== Small EV pellets from foetal bovine serum heat-inactivated after versus before EV depletion (rows 1–184 of 369) ==

Foetal bovine serum (FBS) is often heated to inactivate complement and ultracentrifuged to remove its own bovine extracellular vesicles before EV studies. The order of these two steps was varied: serum was heated either before or after EV depletion, and small EVs were then pelleted from it by ultracentrifugation. Material co-pelleting from the serum can contaminate EV preparations from cells cultured in it.

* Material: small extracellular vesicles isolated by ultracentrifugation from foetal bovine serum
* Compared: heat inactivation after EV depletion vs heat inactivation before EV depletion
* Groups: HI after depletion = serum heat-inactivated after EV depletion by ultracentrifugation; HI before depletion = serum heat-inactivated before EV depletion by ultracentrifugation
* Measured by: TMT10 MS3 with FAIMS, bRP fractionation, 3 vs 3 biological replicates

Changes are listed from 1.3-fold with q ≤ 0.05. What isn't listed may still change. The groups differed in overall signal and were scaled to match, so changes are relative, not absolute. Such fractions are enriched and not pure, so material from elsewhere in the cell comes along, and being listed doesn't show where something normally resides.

Of 799 proteins tested, 179 were higher and 190 lower in “HI after depletion” than in “HI before depletion”.

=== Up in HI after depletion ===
Bifunctional purine biosynthesis protein ATIC (ATIC): 7-fold, 3/3 agree; Clathrin heavy chain 1 (CLTC): 7-fold, 3/3 agree; Fatty acid synthase (FASN): 6.7-fold, 3/3 agree; Asparagine synthetase [glutamine-hydrolyzing] (ASNS): 6.5-fold, 3/3 agree; Ubiquitin-like modifier-activating enzyme 1 (UBA1): 5.5-fold, 3/3 agree; Cytoplasmic aconitate hydratase (ACO1): 5.4-fold, 3/3 agree; Acetyl-CoA carboxylase 1 (ACACA): 5.2-fold, 3/3 agree; Exostosin-1 (EXT1): 4.4-fold, 3/3 agree; Carboxypeptidase N catalytic chain (CPN1): 4.3-fold, 3/3 agree; Xaa-Pro aminopeptidase 1 (XPNPEP1): 4.2-fold, 3/3 agree; Aldo-keto reductase family 1 member A1 (AKR1A1): 4.1-fold, 3/3 agree; Glycerate kinase (GLYCTK): 3.5-fold, 3/3 agree; Heat shock protein HSP 90-alpha (HSP90AA1): 3.1-fold, 3/3 agree; Prolyl 4-hydroxylase subunit alpha-1 (P4HA1): 3.1-fold, 3/3 agree; Tubulin beta-4B chain (TUBB4B): 3.1-fold, 3/3 agree; Adenylosuccinate lyase (ADSL): 3-fold, 3/3 agree; Aldo-keto reductase family 1 member B1 (AKR1B1): 3-fold, 3/3 agree; Nicotinate phosphoribosyltransferase (NAPRT): 3-fold, 3/3 agree; Catechol O-methyltransferase (COMT): 2.8-fold, 3/3 agree; Cyclin-dependent kinase 2 (CDK2): 2.8-fold, 3/3 agree; Coronin-1A (CORO1A): 2.8-fold, 3/3 agree.
Phenylalanine-4-hydroxylase (PAH): 2.8-fold, 3/3 agree; Microtubule-associated protein RP/EB family member 2 (MAPRE2): 2.8-fold, 3/3 agree; 4-trimethylaminobutyraldehyde dehydrogenase (ALDH9A1): 2.8-fold, 3/3 agree; Dihydrodiol dehydrogenase 3 (P52898): 2.7-fold, 3/3 agree; Glycogen phosphorylase, liver form (PYGL): 2.7-fold, 3/3 agree; Adenosylhomocysteinase (AHCY): 2.7-fold, 3/3 agree; Heat shock 70 kDa protein 1A (HSPA1A): 2.7-fold, 3/3 agree; ATP-citrate synthase (ACLY): 2.7-fold, 3/3 agree; Protein disulfide-isomerase A4 (PDIA4): 2.6-fold, 3/3 agree; Glycylpeptide N-tetradecanoyltransferase 1 (NMT1): 2.6-fold, 3/3 agree; Sulfotransferase 1B1 (SULT1B1): 2.6-fold, 3/3 agree; Argininosuccinate lyase (ASL): 2.6-fold, 3/3 agree; Signal transducer and activator of transcription 5A (STAT5A): 2.6-fold, 3/3 agree; Serine hydroxymethyltransferase, cytosolic (SHMT1): 2.6-fold, 3/3 agree; Cytosolic non-specific dipeptidase (CNDP2): 2.6-fold, 3/3 agree; Glutathione S-transferase P (GSTP1): 2.6-fold, 3/3 agree; Synaptojanin-1 (SYNJ1): 2.6-fold, 3/3 agree; Phosphatidylinositol 3-kinase regulatory subunit alpha (PIK3R1): 2.6-fold, 3/3 agree; Putative helicase MOV-10 (MOV10): 2.5-fold, 3/3 agree; Pyridoxal-dependent decarboxylase domain-containing protein 1 (PDXDC1): 2.5-fold, 3/3 agree; Staphylococcal nuclease domain-containing protein 1 (SND1): 2.5-fold, 3/3 agree.
Flavin reductase (NADPH) (BLVRB): 2.5-fold, 3/3 agree; Procathepsin L (CTSL): 2.5-fold, 3/3 agree; Prostaglandin reductase 2 (PTGR2): 2.5-fold, 3/3 agree; NmrA-like family domain-containing protein 1 (NMRAL1): 2.5-fold, 3/3 agree; Heat shock protein HSP 90-beta (HSP90AB1): 2.4-fold, 3/3 agree; Eukaryotic translation initiation factor 3 subunit I (EIF3I): 2.4-fold, 3/3 agree; Arginine--tRNA ligase, cytoplasmic (RARS1): 2.4-fold, 3/3 agree; Glycogen phosphorylase, brain form (PYGB): 2.4-fold, 3/3 agree; Beta-enolase (ENO3): 2.4-fold, 3/3 agree; Glutathione peroxidase 3 (GPX3): 2.4-fold, 3/3 agree; Xylosyltransferase 2 (XYLT2): 2.4-fold, 3/3 agree; Glutamine--tRNA ligase (QARS1): 2.4-fold, 3/3 agree; Tubulin-specific chaperone C (TBCC): 2.4-fold, 3/3 agree; Heat shock protein 75 kDa, mitochondrial (TRAP1): 2.4-fold, 3/3 agree; 26S proteasome regulatory subunit 10B (PSMC6): 2.4-fold, 3/3 agree; Exocyst complex component 8 (EXOC8): 2.4-fold, 3/3 agree; Tripeptidyl-peptidase 2 (TPP2): 2.3-fold, 3/3 agree; Fermitin family homolog 3 (FERMT3): 2.3-fold, 3/3 agree; Exostosin-2 (EXT2): 2.3-fold, 3/3 agree; Sorting nexin-1 (SNX1): 2.3-fold, 3/3 agree; Villin-1 (VIL1): 2.3-fold, 3/3 agree.
Polyunsaturated fatty acid lipoxygenase ALOX15 (ALOX15): 2.3-fold, 3/3 agree; Tubulin beta-4A chain (TUBB4A): 2.3-fold, 3/3 agree; Beta-1,4-glucuronyltransferase 1 (B4GAT1): 2.3-fold, 3/3 agree; Dihydrofolate reductase (DHFR): 2.3-fold, 3/3 agree; Ubiquitin carboxyl-terminal hydrolase 15 (USP15): 2.3-fold, 3/3 agree; Glutathione S-transferase Mu 1 (GSTM1): 2.3-fold, 3/3 agree; 26S proteasome non-ATPase regulatory subunit 13 (PSMD13): 2.2-fold, 3/3 agree; Sorting nexin-5 (SNX5): 2.2-fold, 3/3 agree; WD repeat-containing protein 1 (WDR1): 2.2-fold, 3/3 agree; Galactokinase (GALK1): 2.2-fold, 3/3 agree; Tubulin-specific chaperone D (TBCD): 2.2-fold, 3/3 agree; Alpha-enolase (ENO1): 2.2-fold, 3/3 agree; Phosphoglycerate kinase 1 (PGK1): 2.2-fold, 3/3 agree; EH domain-containing protein 1 (EHD1): 2.2-fold, 3/3 agree; Calreticulin (CALR): 2.2-fold, 3/3 agree; Selenocysteine lyase (SCLY): 2.2-fold, 3/3 agree; Profilin-2 (PFN2): 2.2-fold, 3/3 agree; 26S proteasome regulatory subunit 6B (PSMC4): 2.1-fold, 3/3 agree; Ubiquitin conjugation factor E4 A (UBE4A): 2.1-fold, 3/3 agree; Polyadenylate-binding protein 1 (PABPC1): 2.1-fold, 3/3 agree; Hemoglobin subunit mu (HBM): 2.1-fold, 3/3 agree.
Geranylgeranyl transferase type-2 subunit alpha (RABGGTA): 2.1-fold, 3/3 agree; 26S proteasome non-ATPase regulatory subunit 5 (PSMD5): 2.1-fold, 3/3 agree; cAMP-dependent protein kinase type II-alpha regulatory subunit (PRKAR2A): 2.1-fold, 3/3 agree; Osteoclast-stimulating factor 1 (OSTF1): 2.1-fold, 3/3 agree; T-complex protein 1 subunit zeta (CCT6A): 2.1-fold, 3/3 agree; Dynamin-2 (DNM2): 2.1-fold, 3/3 agree; Importin subunit alpha-5 (KPNA1): 2.1-fold, 3/3 agree; Glutathione S-transferase A2 (GSTA2): 2.1-fold, 3/3 agree.

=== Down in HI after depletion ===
Annexin A5 (ANXA5): 13-fold, 3/3 agree; Integrin alpha-5 (ITGA5): 9.9-fold, 3/3 agree; Protein S100-A9 (S100A9): 8.2-fold, 3/3 agree; CD44 antigen (CD44): 8.1-fold, 3/3 agree; Protein S100-A8 (S100A8): 7.8-fold, 3/3 agree; Serum amyloid P-component (APCS): 7.6-fold, 3/3 agree; Protein S100-A12 (S100A12): 7.3-fold, 3/3 agree; Serpin A3-6 (SERPINA3-6): 6.8-fold, 3/3 agree; Alpha-1-acid glycoprotein (ORM1): 6.6-fold, 3/3 agree; Serpin A3-4 (SERPINA3-4): 6.3-fold, 3/3 agree; Glutamine synthetase (GLUL): 5.6-fold, 3/3 agree; Serpin A3-7 (SERPINA3-7): 5.5-fold, 3/3 agree; Serpin A3-1 (SERPINA3-1): 5.4-fold, 3/3 agree; Superoxide dismutase [Cu-Zn] (SOD1): 5.4-fold, 3/3 agree; Serpin A3-8 (SERPINA3-8): 5.1-fold, 3/3 agree; Integrin beta-1 (ITGB1): 5.1-fold, 3/3 agree; P-selectin (SELP): 5-fold, 3/3 agree; Apolipoprotein C-III (APOC3): 5-fold, 3/3 agree; Acyl-CoA-binding protein (DBI): 5-fold, 3/3 agree.
Pantetheinase (VNN1): 4.8-fold, 3/3 agree; Protein HP-25 homolog 2 (Q2KIU3): 4.8-fold, 3/3 agree; Alpha-2-HS-glycoprotein (AHSG): 4.7-fold, 3/3 agree; Apolipoprotein A-II (APOA2): 4.6-fold, 3/3 agree; Protein HP-20 homolog (Q2KIT0): 4.6-fold, 3/3 agree; Protein HP-25 homolog 1 (Q2KIX7): 4.5-fold, 3/3 agree; Fibronectin (FN1): 4.4-fold, 3/3 agree; Annexin A2 (ANXA2): 4.4-fold, 3/3 agree; Kininogen-2 (KNG2): 4.4-fold, 3/3 agree; Myristoylated alanine-rich C-kinase substrate (MARCKS): 4.3-fold, 3/3 agree; Cadherin-13 (CDH13): 4.2-fold, 3/3 agree; Kininogen-1 (KNG1): 4.2-fold, 3/3 agree; Platelet-activating factor acetylhydrolase (PLA2G7): 4.2-fold, 3/3 agree; Prosaposin (PSAP): 4.2-fold, 3/3 agree; Protein GOLM2 (GOLM2): 4.2-fold, 3/3 agree; Collectin-43 (CL43): 4.1-fold, 3/3 agree; NPC intracellular cholesterol transporter 2 (NPC2): 4-fold, 3/3 agree; Vitamin D-binding protein (GC): 4-fold, 3/3 agree; Integrin alpha-2 (ITGA2): 4-fold, 3/3 agree.
Fetuin-B (FETUB): 4-fold, 3/3 agree; Tetranectin (CLEC3B): 3.9-fold, 3/3 agree; 2-iminobutanoate/2-iminopropanoate deaminase (RIDA): 3.9-fold, 3/3 agree; Alpha-1B-glycoprotein (A1BG): 3.9-fold, 3/3 agree; Albumin (ALB): 3.8-fold, 3/3 agree; Reticulocalbin-3 (RCN3): 3.8-fold, 3/3 agree; D-dopachrome decarboxylase (DDT): 3.7-fold, 3/3 agree; MARCKS-related protein (MARCKSL1): 3.7-fold, 3/3 agree; Metalloproteinase inhibitor 2 (TIMP2): 3.6-fold, 3/3 agree; Collagen alpha-1(I) chain (COL1A1): 3.6-fold, 3/3 agree; Collagen alpha-2(I) chain (COL1A2): 3.6-fold, 3/3 agree; Afamin (AFM): 3.5-fold, 3/3 agree; Nucleobindin-1 (NUCB1): 3.5-fold, 3/3 agree; Insulin-like growth factor-binding protein 2 (IGFBP2): 3.5-fold, 3/3 agree; Serotransferrin (TF): 3.5-fold, 3/3 agree; Collagen alpha-1(II) chain (COL2A1): 3.5-fold, 3/3 agree; Beta-2-glycoprotein 1 (APOH): 3.4-fold, 3/3 agree; Hemopexin (HPX): 3.4-fold, 3/3 agree; Integrin beta-2 (ITGB2): 3.3-fold, 3/3 agree.
Endothelial protein C receptor (PROCR): 3.3-fold, 3/3 agree; Catalase (CAT): 3.3-fold, 3/3 agree; Septin-5 (SEPTIN5): 3.3-fold, 3/3 agree; Retinol-binding protein 4 (RBP4): 3.3-fold, 3/3 agree; BRISC complex subunit Abraxas 2 (ABRAXAS2): 3.3-fold, 3/3 agree; Cystatin-B (CSTB): 3.2-fold, 3/3 agree; Alpha-fetoprotein (AFP): 3.2-fold, 3/3 agree; Adiponectin (ADIPOQ): 3.2-fold, 3/3 agree; Cystatin-C (CST3): 3.1-fold, 3/3 agree; Matrix metalloproteinase-9 (MMP9): 3.1-fold, 3/3 agree; Polymeric immunoglobulin receptor (PIGR): 3.1-fold, 3/3 agree; Insulin-like growth factor-binding protein 4 (IGFBP4): 3.1-fold, 3/3 agree; Carbonic anhydrase 2 (CA2): 3.1-fold, 3/3 agree; Intercellular adhesion molecule 3 (ICAM3): 3.1-fold, 3/3 agree; CD166 antigen (ALCAM): 3.1-fold, 3/3 agree; Insulin-like growth factor-binding protein 3 (IGFBP3): 3.1-fold, 3/3 agree; Dermatopontin (DPT): 3.1-fold, 3/3 agree; Coagulation factor XII (F12): 3-fold, 3/3 agree; Leukocyte elastase inhibitor (SERPINB1): 3-fold, 3/3 agree.
Alpha-2-antiplasmin (SERPINF2): 3-fold, 3/3 agree; Factor XIIa inhibitor (P50448): 3-fold, 3/3 agree; Parkinson disease protein 7 homolog (PARK7): 3-fold, 3/3 agree; Spleen trypsin inhibitor I (P04815): 2.9-fold, 3/3 agree; Beta-2-microglobulin (B2M): 2.9-fold, 3/3 agree; Pentraxin-related protein PTX3 (PTX3): 2.8-fold, 3/3 agree; von Willebrand factor (VWF): 2.8-fold, 3/3 agree; Na(+)/H(+) exchange regulatory cofactor NHE-RF1 (NHERF1): 2.8-fold, 3/3 agree; Cadherin-5 (CDH5): 2.8-fold, 3/3 agree; Alpha-1-antiproteinase (SERPINA1): 2.7-fold, 3/3 agree; 72 kDa type IV collagenase (MMP2): 2.7-fold, 3/3 agree; Protein kinase C-binding protein NELL2 (NELL2): 2.7-fold, 3/3 agree; Thioredoxin (TXN): 2.7-fold, 3/3 agree; Malate dehydrogenase, cytoplasmic (MDH1): 2.7-fold, 3/3 agree; Lactotransferrin (LTF): 2.6-fold, 3/3 agree; Primary amine oxidase, liver isozyme (Q29437): 2.6-fold, 3/3 agree.

Pellets from serum heated after depletion contain more large cytoplasmic proteins, such as fatty acid synthase, acetyl-CoA carboxylase 1 and clathrin heavy chain. They contain less annexin A5, integrins alpha-5 and beta-1, CD44, P-selectin, S100A8/A9/A12 and several serpin A3 variants. Heating after depletion may produce aggregates that co-pellet with vesicles, so these pellets are not pure vesicle preparations.